Title: Gallus gallus ACAD8 Acyl-CoA dehydrogenase family member 8 [F1NNW2]

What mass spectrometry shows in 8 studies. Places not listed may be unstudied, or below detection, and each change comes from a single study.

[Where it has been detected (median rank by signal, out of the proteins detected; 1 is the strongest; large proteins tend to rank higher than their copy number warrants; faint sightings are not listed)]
• DT40 cells  rank 1200 of 5100 (2 studies, 710 to 1600)
• liver  rank 1600 of 5300 (1 study)
• chondrogenic micromass culture  rank 2400 of 5900 (1 study)
• brain  rank 2600 of 6300 (1 study)
• bursa of Fabricius (Gallus gallus with Reticuloendotheliosis virus)  rank 2700 of 5600 (1 study)
• midbrain  rank 3200 of 5800 (1 study)

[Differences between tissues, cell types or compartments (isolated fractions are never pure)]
• migrasomes (trypsin) vs cell body [Gallus gallus embryo cells]: 1.7-fold higher (n=2)